# Whole-cell proteome of Staphylococcus aureus JE2 and a cxaR deletion mutant in exponential growth [1-194 of 974]

Staphylococcus aureus JE2, a USA300-lineage strain, and a mutant lacking CxaR were grown in tryptic soy broth to mid-exponential phase. CxaR is a recently described negative regulator of Sle1, the amidase that splits the division septum so that daughter cells can separate; CxaR appears to promote degradation of Sle1 by the ClpXP protease. Cells were broken with glass beads, and the cleared lysates were separated briefly by gel electrophoresis, digested in the gel and analysed by label-free mass spectrometry. This list combines both strains.

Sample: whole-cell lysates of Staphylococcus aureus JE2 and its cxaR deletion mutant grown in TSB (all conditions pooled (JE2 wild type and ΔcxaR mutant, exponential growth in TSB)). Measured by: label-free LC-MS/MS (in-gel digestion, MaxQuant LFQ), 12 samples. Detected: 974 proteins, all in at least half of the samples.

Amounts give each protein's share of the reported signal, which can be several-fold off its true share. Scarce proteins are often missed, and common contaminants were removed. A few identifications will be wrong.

rank,gene name,name,abundance (ppm)
1,tuf,Elongation factor Tu,25000
2,gap,Glyceraldehyde-3-phosphate dehydrogenase,23000
3,rplY,Large ribosomal subunit protein bL25,20000
4,rpsC,Small ribosomal subunit protein uS3,19000
5,rplB,Large ribosomal subunit protein uL2,15000
6,rpsE,Small ribosomal subunit protein uS5,15000
7,rplM,Large ribosomal subunit protein uL13,15000
8,rplU,Large ribosomal subunit protein bL21,14000
9,rplV,Large ribosomal subunit protein uL22,14000
10,rplF,Large ribosomal subunit protein uL6,14000
11,rplS,Large ribosomal subunit protein bL19,13000
12,fusA,Elongation factor G,13000
13,rplD,Large ribosomal subunit protein uL4,13000
14,rpsD,Small ribosomal subunit protein uS4,13000
15,rpsI,Small ribosomal subunit protein uS9,13000
16,rpsG,Small ribosomal subunit protein uS7,12000
17,rpsJ,Small ribosomal subunit protein uS10,12000
18,rpsM,Small ribosomal subunit protein uS13,12000
19,rplT,Large ribosomal subunit protein bL20,11000
20,rpsK,Small ribosomal subunit protein uS11,11000
21,rplA,Large ribosomal subunit protein uL1,11000
22,rplN,Large ribosomal subunit protein uL14,11000
23,rpsL,Small ribosomal subunit protein uS12,11000
24,eno,Enolase,11000
25,rplE,Large ribosomal subunit protein uL5,10000
26,rpsP,Small ribosomal subunit protein bS16,10000
27,rpsS,Small ribosomal subunit protein uS19,9100
28,rplP,Large ribosomal subunit protein uL16,8800
29,rplQ,Large ribosomal subunit protein bL17,8600
30,rpsB,Small ribosomal subunit protein uS2,8100
31,rpsH,Small ribosomal subunit protein uS8,7800
32,rpsQ,Small ribosomal subunit protein uS17,7800
33,rpmC,Large ribosomal subunit protein uL29,7700
34,rpmA,Large ribosomal subunit protein bL27,7600
35,lpdA,Dihydrolipoyl dehydrogenase,7600
36,pdhB,Pyruvate dehydrogenase E1 component subunit beta,7400
37,asp23,Alkaline shock protein 23,7100
38,rplX,Large ribosomal subunit protein uL24,7000
39,rplO,Large ribosomal subunit protein uL15,6500
40,rplC,Large ribosomal subunit protein uL3,6400
41,rplR,Large ribosomal subunit protein uL18,6400
42,ldh1,L-lactate dehydrogenase 1,6400
43,rpmD,Large ribosomal subunit protein uL30,6300
44,rpsO,Small ribosomal subunit protein uS15,6000
45,SAUSA300_0995,Dihydrolipoamide acetyltransferase component of pyruvate dehydrogenase complex,5900
46,rplK,Large ribosomal subunit protein uL11,5500
47,pdhA,Pyruvate dehydrogenase E1 component subunit alpha,5200
48,tsf,Elongation factor Ts,5200
49,rpsZ,Small ribosomal subunit protein uS14B,5100
50,rpoA,DNA-directed RNA polymerase subunit alpha,5100
51,rpmI,Large ribosomal subunit protein bL35,4900
52,rpmB,Large ribosomal subunit protein bL28,4900
53,hup,DNA-binding protein HU,4700
54,rplW,Large ribosomal subunit protein uL23,4500
55,rplJ,Large ribosomal subunit protein uL10,4500
56,fba,Fructose-bisphosphate aldolase,4400
57,pyk,Pyruvate kinase,4300
58,atpA,ATP synthase subunit alpha,4300
59,SAUSA300_1911,"ABC transporter, ATP-binding protein",4300
60,rplL,Large ribosomal subunit protein bL12,4200
61,yajC,"Preprotein translocase, YajC subunit",4100
62,pgk,Phosphoglycerate kinase,4100
63,tig,Trigger factor,4100
64,glnA,Glutamine synthetase,4000
65,rpsR,Small ribosomal subunit protein bS18,4000
66,guaB,Inosine-5'-monophosphate dehydrogenase,4000
67,SAUSA300_0844,Type II NADH:quinone oxidoreductase,3900
68,mqo,Probable malate:quinone oxidoreductase,3900
69,SAUSA300_1685,UPF0478 protein SAUSA300_1685,3800
70,prs,Ribose-phosphate pyrophosphokinase,3700
71,rpsT,Small ribosomal subunit protein bS20,3600
72,rpsU,Small ribosomal subunit protein bS21,3300
73,atpD,ATP synthase subunit beta,3200
74,rpoC,DNA-directed RNA polymerase subunit beta',3100
75,ackA,Acetate kinase,3000
76,cysK,Cysteine synthase,3000
77,SAUSA300_0912,Enoyl-[acyl-carrier-protein] reductase,3000
78,gnd,"6-phosphogluconate dehydrogenase, decarboxylating",2900
79,cspA,Cold shock protein CspA,2800
80,rpsF,Small ribosomal subunit protein bS6,2800
81,rpoB,DNA-directed RNA polymerase subunit beta,2800
82,acnA,Aconitate hydratase,2800
83,sarA,Transcriptional regulator SarA,2700
84,dnaK,Chaperone protein DnaK,2700
85,menB,"1,4-dihydroxy-2-naphthoyl-CoA synthase",2500
86,guaA,GMP synthase [glutamine-hydrolyzing],2500
87,SAUSA300_2251,Dehydrogenase family protein,2500
88,infC,Translation initiation factor IF-3,2400
89,ftsZ,Cell division protein FtsZ,2400
90,floA,Flotillin-like protein FloA,2400
91,mscL,Large-conductance mechanosensitive channel,2200
92,ileS,Isoleucine--tRNA ligase,2200
93,gatA,Glutamyl-tRNA(Gln) amidotransferase subunit A,2100
94,SAUSA300_0114,Staphylococcal accessory regulator,2100
95,pfkA,ATP-dependent 6-phosphofructokinase,2000
96,ptsI,Phosphoenolpyruvate-protein phosphotransferase,2000
97,tkt,Transketolase,2000
98,glmS,Glutamine--fructose-6-phosphate aminotransferase [isomerizing],2000
99,mecA,Penicillin-binding protein 2,1900
100,pgi,Glucose-6-phosphate isomerase,1900
101,SAUSA300_2235,"Iron compound ABC transporter, iron compound-binding protein",1900
102,trxB,Thioredoxin reductase,1900
103,folC,tetrahydrofolate synthase,1900
104,glyQS,Glycine--tRNA ligase,1900
105,codY,Global transcriptional regulator CodY,1800
106,SAUSA300_1797,Uncharacterized protein,1800
107,rpmE2,Large ribosomal subunit protein bL31B,1800
108,pyrH,Uridylate kinase,1800
109,SAUSA300_0716,Ribonucleoside-diphosphate reductase,1700
110,gpmI,"2,3-bisphosphoglycerate-independent phosphoglycerate mutase",1700
111,infB,Translation initiation factor IF-2,1700
112,pyrG,CTP synthase,1700
113,gatB,Aspartyl/glutamyl-tRNA(Asn/Gln) amidotransferase subunit B,1700
114,cshA,DEAD-box ATP-dependent RNA helicase CshA,1600
115,qoxA,Probable quinol oxidase subunit 2,1600
116,traP,Signal transduction protein TRAP,1600
117,sodA,Superoxide dismutase [Mn/Fe] 1,1600
118,SAUSA300_1904,Phage protein,1500
119,lysS,Lysine--tRNA ligase,1500
120,typA,Large ribosomal subunit assembly factor BipA,1500
121,aspS,Aspartate--tRNA ligase,1500
122,SAUSA300_2359,"Amino acid ABC transporter, amino acid-binding protein",1500
123,tpiA,Triosephosphate isomerase,1500
124,efp,Elongation factor P,1500
125,ahpC,Alkyl hydroperoxide reductase C,1500
126,asnS,Asparagine--tRNA ligase,1500
127,ptsG,PTS system glucose-specific EIICBA component,1500
128,ftsH,ATP-dependent zinc metalloprotease FtsH,1500
129,pdxS,Pyridoxal 5'-phosphate synthase subunit PdxS,1400
130,sarR,HTH-type transcriptional regulator SarR,1400
131,SAUSA300_0672,HTH-type transcriptional regulator MgrA,1400
132,spsB,Signal peptidase I,1400
133,qoxB,Probable quinol oxidase subunit 1,1400
134,ppaC,Probable manganese-dependent inorganic pyrophosphatase,1300
135,thrS,Threonine--tRNA ligase,1300
136,uppP,Undecaprenyl-diphosphatase,1300
137,ssaA,Secretory antigen SsaA,1300
138,SAUSA300_0822,Iron-sulfur cluster assembly SufBD family protein SAUSA300_0822,1300
139,acpP,Acyl carrier protein,1300
140,SAUSA300_1351,Zinc metallopeptidase,1200
141,hchA,Protein/nucleic acid deglycase HchA,1200
142,pnp,Polyribonucleotide nucleotidyltransferase,1200
143,SAUSA300_0486,Small ribosomal subunit protein bS1,1200
144,fhs,Formate--tetrahydrofolate ligase,1200
145,dnaN,Beta sliding clamp,1200
146,nusG,Transcription termination/antitermination protein NusG,1200
147,rnj2,Ribonuclease J 2,1100
148,sun,16S rRNA (cytosine(967)-C(5))-methyltransferase,1100
149,pyrC,Dihydroorotase,1100
150,SAUSA300_2484,Hydroxymethylglutaryl-CoA synthase,1100
151,rpmJ,Large ribosomal subunit protein bL36,1100
152,glyA,Serine hydroxymethyltransferase,1100
153,purB,Adenylosuccinate lyase,1100
154,proS,Proline--tRNA ligase,1100
155,ptsH,Phosphocarrier protein HPr,1100
156,SAUSA300_0717,ribonucleoside-diphosphate reductase,1100
157,parC,DNA topoisomerase 4 subunit A,1100
158,rot,HTH-type transcriptional regulator rot,1100
159,SAUSA300_2144,Alkaline shock response membrane anchor protein AmaP,1100
160,serS,Serine--tRNA ligase,1100
161,der,GTPase Der,1100
162,femB,Methicillin resistance protein FemB,1100
163,fruA,Fructose specific permease,1100
164,SAUSA300_1285,"ABC transporter, ATP-binding protein",1100
165,carB,Carbamoyl phosphate synthase large chain,1100
166,murA,UDP-N-acetylglucosamine 1-carboxyvinyltransferase,1000
167,fabF,3-oxoacyl-[acyl-carrier-protein] synthase 2,1000
168,atpG,ATP synthase gamma chain,1000
169,SAUSA300_1042,DNA polymerase beta,1000
170,fda,Fructose-bisphosphate aldolase class 1,1000
171,zwf,Glucose-6-phosphate 1-dehydrogenase,1000
172,dltA,D-alanine--D-alanyl carrier protein ligase,1000
173,SAUSA300_1656,Putative universal stress protein SAUSA300_1656,1000
174,katA,Catalase,1000
175,clpP,ATP-dependent Clp protease proteolytic subunit,1000
176,pepF,Oligoendopeptidase F,990
177,metK,S-adenosylmethionine synthase,980
178,glpD,Aerobic glycerol-3-phosphate dehydrogenase,980
179,rnj1,Ribonuclease J 1,970
180,ftnA,Bacterial non-heme ferritin,960
181,metS,Methionine--tRNA ligase,960
182,femA,Aminoacyltransferase FemA,960
183,SAUSA300_1552,bis(5-nucleosyl)-tetraphosphatase (symmetrical),950
184,icd,Isocitrate dehydrogenase,950
185,tyrS,Tyrosine--tRNA ligase,940
186,valS,Valine--tRNA ligase,940
187,tarJ,Ribulose-5-phosphate reductase,930
188,pta,Phosphate acetyltransferase,920
189,recA,Protein RecA,910
190,groEL,Chaperonin GroEL,900
191,secY,Protein translocase subunit SecY,890
192,SAUSA300_1916,Aminotransferase,880
193,SAUSA300_1119,Uncharacterized protein SAUSA300_1119,880
194,gltX,Glutamate--tRNA ligase,870

The most abundant proteins are the translation machinery, including elongation factors Tu, G and Ts and dozens of ribosomal proteins, together with the glycolytic enzymes glyceraldehyde-3-phosphate dehydrogenase and enolase, as expected for rapidly dividing cells. All three pyruvate dehydrogenase components, L-lactate dehydrogenase 1 and the highly expressed stress protein Asp23 also rank near the top. The values are each protein's share of the total measured intensity, not absolute amounts. Debris was removed by centrifugation before analysis, so insoluble cell-wall and membrane proteins may be under-represented.